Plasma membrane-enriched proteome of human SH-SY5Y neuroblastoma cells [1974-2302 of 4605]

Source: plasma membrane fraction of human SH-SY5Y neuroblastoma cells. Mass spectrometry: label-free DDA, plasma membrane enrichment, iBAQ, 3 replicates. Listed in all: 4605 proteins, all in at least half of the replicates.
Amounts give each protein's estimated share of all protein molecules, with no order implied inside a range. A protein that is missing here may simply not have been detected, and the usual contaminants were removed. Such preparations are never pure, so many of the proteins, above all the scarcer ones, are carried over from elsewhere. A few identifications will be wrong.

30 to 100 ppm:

| gene name | description |
| --- | --- |
| ACSL1 | Long-chain-fatty-acid--CoA ligase 1 |
| ADD2 | Beta-adducin |
| ADRM1 | Proteasomal ubiquitin receptor ADRM1 |
| ALG10/ALG10B | Dol-P-Glc:Glc(2)Man(9)GlcNAc(2)-PP-Dol alpha-1,2-glucosyltransferase |
| ALG11 | GDP-Man:Man(3)GlcNAc(2)-PP-Dol alpha-1,2-mannosyltransferase |
| ARL3 | ADP-ribosylation factor-like protein 3 |
| ARMC1 | Armadillo repeat-containing protein 1 |
| BCAS2 | Pre-mRNA-splicing factor SPF27 |
| C19orf25 | UPF0449 protein C19orf25 |
| CD302 | CD302 antigen |
| CERS1 | Ceramide synthase 1 |
| CMTM3 | CKLF-like MARVEL transmembrane domain-containing protein 3 |
| CRABP1 | Cellular retinoic acid-binding protein 1 |
| CRYZ | Quinone oxidoreductase |
| DUT | Deoxyuridine 5'-triphosphate nucleotidohydrolase, mitochondrial |
| ECI2 | Enoyl-CoA delta isomerase 2 |
| EPB41L5 | Band 4.1-like protein 5 |
| EXD2 | Exonuclease 3'-5' domain-containing protein 2 |
| FAM163A | Protein FAM163A |
| GALNT7 | N-acetylgalactosaminyltransferase 7 |
| GGT1/GGT3P | Glutathione hydrolase 1 proenzyme |
| GIT1 | ARF GTPase-activating protein GIT1 |
| GPS1 | COP9 signalosome complex subunit 1 |
| GSPT1 | Eukaryotic peptide chain release factor GTP-binding subunit ERF3A |
| H1-3 | Histone H1.3 |
| HIBADH | 3-hydroxyisobutyrate dehydrogenase, mitochondrial |
| LAMP5 | Lysosome-associated membrane glycoprotein 5 |
| LIMA1 | LIM domain and actin-binding protein 1 |
| LMBRD2 | G-protein coupled receptor-associated protein LMBRD2 |
| MFSD11 | UNC93-like protein MFSD11 |
| MGRN1 | E3 ubiquitin-protein ligase MGRN1 |
| MRPL13 | Large ribosomal subunit protein uL13m |
| MRPL24 | Large ribosomal subunit protein uL24m |
| MRPL47 | Large ribosomal subunit protein uL29m |
| MRPL50 | Large ribosomal subunit protein mL50 |
| NACA | Nascent polypeptide-associated complex subunit alpha, muscle-specific form |
| NDUFS7 | NADH dehydrogenase [ubiquinone] iron-sulfur protein 7, mitochondrial |
| NHP2 | H/ACA ribonucleoprotein complex subunit 2 |
| ORAI1 | Calcium release-activated calcium channel protein 1 |
| PEX14 | Peroxisomal membrane protein PEX14 |
| POGLUT2 | Protein O-glucosyltransferase 2 |
| PPIL1 | Peptidyl-prolyl cis-trans isomerase-like 1 |
| PSIP1 | PC4 and SFRS1-interacting protein |
| PSMF1 | Proteasome inhibitor PI31 subunit |
| QDPR | Dihydropteridine reductase |
| RAB27A | Ras-related protein Rab-27A |
| RAB3GAP2 | Rab3 GTPase-activating protein non-catalytic subunit |
| RNF167 | E3 ubiquitin-protein ligase RNF167 |
| RNF7 | RING-box protein 2 |
| ROR1 | Inactive tyrosine-protein kinase transmembrane receptor ROR1 |
| SCO1 | Protein SCO1 homolog, mitochondrial |
| SEC23A | Protein transport protein Sec23A |
| SELENOT | Thioredoxin reductase-like selenoprotein T |
| SEMA3C | Semaphorin-3C |
| SGTA | Small glutamine-rich tetratricopeptide repeat-containing protein alpha |
| SLC25A12 | Electrogenic aspartate/glutamate antiporter SLC25A12, mitochondrial |
| SLC39A7 | Zinc transporter SLC39A7 |
| SMC4 | Structural maintenance of chromosomes protein 4 |
| SNX1 | Sorting nexin-1 |
| STK39 | STE20/SPS1-related proline-alanine-rich protein kinase |
| SYP | Synaptophysin |
| TIMM17A | Mitochondrial import inner membrane translocase subunit Tim17-A |
| TMEM120B | Transmembrane protein 120B |
| TMEM268 | Transmembrane protein 268 |
| TMEM50B | Transmembrane protein 50B |
| TMEM98 | Transmembrane protein 98 |
| TSPAN33 | Tetraspanin-33 |
| U2AF2 | Splicing factor U2AF 65 kDa subunit |
| UBA2 | SUMO-activating enzyme subunit 2 |
| UBE2J1 | Ubiquitin-conjugating enzyme E2 J1 |
| USP5 | Ubiquitin carboxyl-terminal hydrolase 5 |
| ZDHHC13 | Palmitoyltransferase ZDHHC13 |
| ZNF207 | BUB3-interacting and GLEBS motif-containing protein ZNF207 |

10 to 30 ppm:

| gene | protein name |
| --- | --- |
| AAAS | Aladin |
| ABCB11 | Bile salt export pump |
| ABHD16A | Phosphatidylserine lipase ABHD16A |
| ABHD17A | Alpha/beta hydrolase domain-containing protein 17A |
| ABI1 | Abl interactor 1 |
| ACP1 | Low molecular weight phosphotyrosine protein phosphatase |
| ADCY3 | Adenylate cyclase type 3 |
| ADSL | Adenylosuccinate lyase |
| ADSS2 | Adenylosuccinate synthetase isozyme 2 |
| AGPAT3 | 1-acyl-sn-glycerol-3-phosphate acyltransferase gamma |
| AKR1A1 | Aldo-keto reductase family 1 member A1 |
| ALG12 | Dol-P-Man:Man(7)GlcNAc(2)-PP-Dol alpha-1,6-mannosyltransferase |
| ANKLE2 | Ankyrin repeat and LEM domain-containing protein 2 |
| AP3D1 | AP-3 complex subunit delta-1 |
| ARSB | Arylsulfatase B |
| ATG3 | Ubiquitin-like-conjugating enzyme ATG3 |
| ATP9A | Probable phospholipid-transporting ATPase IIA |
| ATRN | Attractin |
| B3GLCT | Beta-1,3-glucosyltransferase |
| BMPR1A | Bone morphogenetic protein receptor type-1A |
| BROX | BRO1 domain-containing protein BROX |
| BZW1 | eIF5-mimic protein 2 |
| C18orf32 | UPF0729 protein C18orf32 |
| C6orf120 | UPF0669 protein C6orf120 |
| CAMK2D | Calcium/calmodulin-dependent protein kinase type II subunit delta |
| CANT1 | Soluble calcium-activated nucleotidase 1 |
| CBS | Cystathionine beta-synthase |
| CCAR2 | Cell cycle and apoptosis regulator protein 2 |
| CCDC134 | Coiled-coil domain-containing protein 134 |
| CDC5L | Cell division cycle 5-like protein |
| CENPV | Centromere protein V |
| CHMP2A | Charged multivesicular body protein 2a |
| CHST14 | Carbohydrate sulfotransferase 14 |
| CLN6 | Ceroid-lipofuscinosis neuronal protein 6 |
| CLNS1A | Methylosome subunit pICln |
| CMC1 | COX assembly mitochondrial protein homolog |
| CMPK1 | UMP-CMP kinase |
| CMTM6 | CKLF-like MARVEL transmembrane domain-containing protein 6 |
| CNOT9 | CCR4-NOT transcription complex subunit 9 |
| CNPY4 | Protein canopy homolog 4 |
| CNTN4 | Contactin-4 |
| COPG1 | Coatomer subunit gamma-1 |
| COPS2 | COP9 signalosome complex subunit 2 |
| COPS3 | COP9 signalosome complex subunit 3 |
| COPS4 | COP9 signalosome complex subunit 4 |
| COPS7B | COP9 signalosome complex subunit 7b |
| CPNE1 | Copine-1 |
| CPSF6 | Cleavage and polyadenylation specificity factor subunit 6 |
| CSNK1G1 | Casein kinase I isoform gamma-1 |
| CSNK1G2 | Casein kinase I isoform gamma-2 |
| CTNNAL1 | Alpha-catulin |
| CUL1 | Cullin-1 |
| CUX1 | Protein CASP |
| DDAH1 | N(G),N(G)-dimethylarginine dimethylaminohydrolase 1 |
| DDB1 | DNA damage-binding protein 1 |
| DDX19A | ATP-dependent RNA helicase DDX19A |
| DDX47 | Probable ATP-dependent RNA helicase DDX47 |
| DGAT1 | Diacylglycerol O-acyltransferase 1 |
| DHRS1 | Dehydrogenase/reductase SDR family member 1 |
| DIPK2A | Divergent protein kinase domain 2A |
| DLL3 | Delta-like protein 3 |
| DNAAF5 | Dynein axonemal assembly factor 5 |
| DNAJC19 | Mitochondrial import inner membrane translocase subunit TIM14 |
| DNASE2 | Deoxyribonuclease-2-alpha |
| DPY30 | Protein dpy-30 homolog |
| DR1 | Protein Dr1 |
| DRG1 | Developmentally-regulated GTP-binding protein 1 |
| DTD1 | D-aminoacyl-tRNA deacylase 1 |
| EBAG9 | Receptor-binding cancer antigen expressed on SiSo cells |
| ECEL1 | Endothelin-converting enzyme-like 1 |
| ECH1 | Delta(3,5)-Delta(2,4)-dienoyl-CoA isomerase, mitochondrial |
| ECI1 | Enoyl-CoA delta isomerase 1, mitochondrial |
| EFNB1 | Ephrin-B1 |
| EIF3J | Eukaryotic translation initiation factor 3 subunit J |
| EIF4A2 | Eukaryotic initiation factor 4A-II |
| EIF4B | Eukaryotic translation initiation factor 4B |
| EIF5B | Eukaryotic translation initiation factor 5B |
| EMC10 | ER membrane protein complex subunit 10 |
| ENSA | Alpha-endosulfine |
| EPN1 | Epsin-1 |
| EWSR1 | RNA-binding protein EWS |
| FAM8A1 | Protein FAM8A1 |
| FARSB | Phenylalanine--tRNA ligase beta subunit |
| FBLL1 | RNA 2'-O-methyltransferase FBLL1 |
| FBLN1 | Fibulin-1 |
| FMNL2 | Formin-like protein 2 |
| FRS2 | Fibroblast growth factor receptor substrate 2 |
| FUBP1 | Far upstream element-binding protein 1 |
| FUCA1 | Tissue alpha-L-fucosidase |
| FZD1 | Frizzled-1 |
| GADD45GIP1 | Large ribosomal subunit protein mL64 |
| GALC | Galactocerebrosidase |
| GALNT16 | Polypeptide N-acetylgalactosaminyltransferase 16 |
| GALNT6 | Polypeptide N-acetylgalactosaminyltransferase 6 |
| GHITM | Growth hormone-inducible transmembrane protein |
| GNPAT | Dihydroxyacetone phosphate acyltransferase |
| GORASP2 | Golgi reassembly-stacking protein 2 |
| GPAA1 | GPI-anchor transamidase component GPAA1 |
| GPAT4 | Glycerol-3-phosphate acyltransferase 4 |
| GPC1 | Glypican-1 |
| GPC3 | Glypican-3 |
| GRPEL1 | GrpE protein homolog 1, mitochondrial |
| GSDME | Gasdermin-E |
| GXYLT1 | Glucoside xylosyltransferase 1 |
| HDHD5 | Haloacid dehalogenase-like hydrolase domain-containing 5 |
| HDLBP | Vigilin |
| HGS | Hepatocyte growth factor-regulated tyrosine kinase substrate |
| IPO4 | Importin-4 |
| JPT2 | Jupiter microtubule associated homolog 2 |
| KIAA2013 | Uncharacterized protein KIAA2013 |
| KIF2A | Kinesin-like protein KIF2A |
| KPNA3 | Importin subunit alpha-4 |
| LAMP2 | Lysosome-associated membrane glycoprotein 2 |
| LASP1 | LIM and SH3 domain protein 1 |
| LEPR | Leptin receptor |
| LMF2 | Lipase maturation factor 2 |
| LRRC47 | Leucine-rich repeat-containing protein 47 |
| LSM4 | U6 snRNA-associated Sm-like protein LSm4 |
| LUC7L3 | Luc7-like protein 3 |
| LYAR | Cell growth-regulating nucleolar protein |
| MAD2L1 | Mitotic spindle assembly checkpoint protein MAD2A |
| MAN1A2 | Mannosyl-oligosaccharide 1,2-alpha-mannosidase IB |
| MAN1B1 | Endoplasmic reticulum mannosyl-oligosaccharide 1,2-alpha-mannosidase |
| MCM5 | DNA replication licensing factor MCM5 |
| ME2 | NAD-dependent malic enzyme, mitochondrial |
| MICU2 | Calcium uptake protein 2, mitochondrial |
| MPST | 3-mercaptopyruvate sulfurtransferase |
| MRPL1 | Large ribosomal subunit protein uL1m |
| MRPL16 | Large ribosomal subunit protein uL16m |
| MRPL20 | Large ribosomal subunit protein bL20m |
| MRPL22 | Large ribosomal subunit protein uL22m |
| MRPL42 | Large ribosomal subunit protein mL42 |
| MRPL48 | Large ribosomal subunit protein mL48 |
| MRPL51 | Large ribosomal subunit protein mL51 |
| MRPL54 | Large ribosomal subunit protein mL54 |
| MRPS14 | Small ribosomal subunit protein uS14m |
| MRPS30 | Large ribosomal subunit protein mL65 |
| MT-ND5 | NADH-ubiquinone oxidoreductase chain 5 |
| MYBBP1A | Myb-binding protein 1A |
| MYEF2 | Myelin expression factor 2 |
| NCALD | Neurocalcin-delta |
| NCBP1 | Nuclear cap-binding protein subunit 1 |
| NDRG3 | Protein NDRG3 |
| NDUFB7 | NADH dehydrogenase [ubiquinone] 1 beta subcomplex subunit 7 |
| NIBAN1 | Protein Niban 1 |
| NIFK | MKI67 FHA domain-interacting nucleolar phosphoprotein |
| NIP7 | 60S ribosome subunit biogenesis protein NIP7 homolog |
| NIPA2 | Magnesium transporter NIPA2 |
| NIPSNAP2 | Protein NipSnap homolog 2 |
| NOC3L | Nucleolar complex protein 3 homolog |
| NOP10 | H/ACA ribonucleoprotein complex subunit 3 |
| NOP16 | Nucleolar protein 16 |
| NOP2 | 28S rRNA (cytosine(4447)-C(5))-methyltransferase |
| NUMB | Protein numb homolog |
| OLA1 | Obg-like ATPase 1 |
| PABPN1 | Polyadenylate-binding protein 2 |
| PAFAH1B1 | Platelet-activating factor acetylhydrolase IB subunit beta |
| PBXIP1 | Pre-B-cell leukemia transcription factor-interacting protein 1 |
| PCMT1 | Protein-L-isoaspartate(D-aspartate) O-methyltransferase |
| PDHB | Pyruvate dehydrogenase E1 component subunit beta, mitochondrial |
| PFAS | Phosphoribosylformylglycinamidine synthase |
| PFDN1 | Prefoldin subunit 1 |
| PFDN6 | Prefoldin subunit 6 |
| PGM1 | Phosphoglucomutase-1 |
| PHF5A | PHD finger-like domain-containing protein 5A |
| PIGT | GPI-anchor transamidase component PIGT |
| PIN4 | Peptidyl-prolyl cis-trans isomerase NIMA-interacting 4 |
| PLXNA2 | Plexin-A2 |
| PNKD | Probable thioesterase PNKD |
| PNN | Pinin |
| POLR1C | DNA-directed RNA polymerases I and III subunit RPAC1 |
| POLR2H | DNA-directed RNA polymerases I, II, and III subunit RPABC3 |
| POPDC1 | Popeye domain-containing protein 1 |
| PPIC | Peptidyl-prolyl cis-trans isomerase C |
| PPIH | Peptidyl-prolyl cis-trans isomerase H |
| PPM1G | Protein phosphatase 1G |
| PPME1 | Protein phosphatase methylesterase 1 |
| PPP2R2A | Serine/threonine-protein phosphatase 2A 55 kDa regulatory subunit B alpha isoform |
| PRKAB1 | 5'-AMP-activated protein kinase subunit beta-1 |
| PRMT5 | Protein arginine N-methyltransferase 5 |
| PRPS1 | Ribose-phosphate pyrophosphokinase 1 |
| PSMD8 | 26S proteasome non-ATPase regulatory subunit 8 |
| PSME2 | Proteasome activator complex subunit 2 |
| PSPH | Phosphoserine phosphatase |
| PTPRF | Receptor-type tyrosine-protein phosphatase F |
| PYM1 | Partner of Y14 and mago |
| RAB3C | Ras-related protein Rab-3C |
| RAD23B | UV excision repair protein RAD23 homolog B |
| RBM3 | RNA-binding protein 3 |
| RCC1 | Regulator of chromosome condensation |
| RCE1 | CAAX prenyl protease 2 |
| RELA | Transcription factor p65 |
| RFC4 | Replication factor C subunit 4 |
| RFC5 | Replication factor C subunit 5 |
| RIC8A | Chaperone Ric-8A |
| RMDN3 | Regulator of microtubule dynamics protein 3 |
| RNF121 | E3 ubiquitin ligase RNF121 |
| RNF130 | E3 ubiquitin-protein ligase RNF130 |
| RNF170 | E3 ubiquitin-protein ligase RNF170 |
| RNH1 | Ribonuclease inhibitor |
| RRM1 | Ribonucleoside-diphosphate reductase large subunit |
| SAE1 | SUMO-activating enzyme subunit 1 |
| SAFB | Scaffold attachment factor B1 |
| SCP2 | Sterol carrier protein 2 |
| SDHC | Succinate dehydrogenase cytochrome b560 subunit, mitochondrial |
| SEC24C | Protein transport protein Sec24C |
| SELENOM | Selenoprotein M |
| SF3A1 | Splicing factor 3A subunit 1 |
| SF3A3 | Splicing factor 3A subunit 3 |
| SH3BGRL | Adapter SH3BGRL |
| SH3BGRL2 | SH3 domain-binding glutamic acid-rich-like protein 2 |
| SLC19A2 | Thiamine transporter 1 |
| SLC1A3 | Excitatory amino acid transporter 1 |
| SLC20A1 | Sodium-dependent phosphate transporter 1 |
| SLC23A2 | Solute carrier family 23 member 2 |
| SLC25A20 | Mitochondrial carnitine/acylcarnitine carrier protein |
| SLC29A3 | Equilibrative nucleoside transporter 3 |
| SLC30A9 | Proton-coupled zinc antiporter SLC30A9, mitochondrial |
| SLC33A1 | Acetyl-coenzyme A transporter 1 |
| SLC35A2 | UDP-galactose translocator |
| SLC39A11 | Zinc transporter ZIP11 |
| SMC2 | Structural maintenance of chromosomes protein 2 |
| SNAP29 | Synaptosomal-associated protein 29 |
| SQLE | Squalene monooxygenase |
| SRSF5 | Serine/arginine-rich splicing factor 5 |
| SUGT1 | Protein SGT1 homolog |
| SUPT16H | FACT complex subunit SPT16 |
| SYNGR1 | Synaptogyrin-1 |
| TES | Testin |
| TIMM8B | Mitochondrial import inner membrane translocase subunit Tim8 B |
| TMBIM6 | Bax inhibitor 1 |
| TMEM100 | Transmembrane protein 100 |
| TMEM120A | Transmembrane protein 120A |
| TMEM243 | Transmembrane protein 243 |
| TMEM63B | Mechanosensitive cation channel TMEM63B |
| TMEM94 | Transmembrane protein 94 |
| TNFRSF10B | Tumor necrosis factor receptor superfamily member 10B |
| TNPO3 | Transportin-3 |
| TRA2B | Transformer-2 protein homolog beta |
| TSPAN4 | Tetraspanin-4 |
| TUSC3 | Dolichyl-diphosphooligosaccharide--protein glycosyltransferase subunit TUSC3 |
| TXNDC15 | Thioredoxin domain-containing protein 15 |
| UBE2G1 | Ubiquitin-conjugating enzyme E2 G1 |
| UBL4A | Ubiquitin-like protein 4A |
| UBQLN2 | Ubiquilin-2 |
| UPF1 | Regulator of nonsense transcripts 1 |
| UQCC1 | Ubiquinol-cytochrome c reductase complex assembly factor 1 |
| VMA22 | Vacuolar ATPase assembly protein VMA22 |
| VPS4A | Vacuolar protein sorting-associated protein 4A |
| WARS1 | Tryptophan--tRNA ligase, cytoplasmic |
| WDR12 | Ribosome biogenesis protein WDR12 |
| WDR18 | WD repeat-containing protein 18 |
| WDR77 | Methylosome protein WDR77 |
| WFS1 | Wolframin |
| ZC3HAV1 | Zinc finger CCCH-type antiviral protein 1 |
| ZDHHC17 | Palmitoyltransferase ZDHHC17 |